# Trim29 (Tripartite motif-containing protein 29), Mus musculus

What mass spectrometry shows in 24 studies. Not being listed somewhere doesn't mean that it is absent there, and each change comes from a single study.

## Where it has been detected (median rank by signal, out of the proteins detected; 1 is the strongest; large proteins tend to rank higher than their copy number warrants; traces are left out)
  paw skin; #60 of 6900 (2 studies, 43 to 76)
  cortical thymic epithelial cells; #220 of 2900 (1 study)
  saliva; #250 of 2700 (1 study)
  tear fluid; #180 of 1300 (2 studies, 110 to 250)
  back skin; #300 of 3600 (1 study)
  cornea; #170 of 1000 (2 studies, 140 to 200)
  cornea (Mus musculus with Homo sapiens); #150 of 830 (1 study)
  skin; #310 of 2700 (3 studies, 150 to 470)
  forepaw; #590 of 3500 (1 study)
  ear dermis; #470 of 2000 (1 study)
  back skin dermis; #570 of 1900 (1 study)
  stomach; #2000 of 7700 (3 studies, 1700 to 3200)
  trachea; #790 of 1100 (1 study)
  thymus; #2400 of 7900 (2 studies, 1500 to 3200)
  blood basophils; #2300 of 3700 (1 study)
  sublingual gland; #2400 of 3900 (1 study)
  submandibular gland; #2500 of 3600 (1 study)
  colon; #3400 of 4800 (1 study)
  posterior presomitic mesoderm; #4700 of 7400 (1 study)
  anterior presomitic mesoderm; #5200 of 7500 (1 study)

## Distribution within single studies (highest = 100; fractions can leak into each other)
  paw skin 100

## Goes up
  anti-IgM + anti-CD40 + IL-4 (40 h) vs naive — B cells purified from lymph nodes of adult C57BL/6 mice — quantified only in IgM + CD40 + IL-4 (n=3)

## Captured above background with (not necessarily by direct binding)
  Flag-EZH2 pull-down vs untagged control — anti-FLAG pull-downs from testis nuclear extracts of adult mice — quantified only in EZH2-Flag (n=2)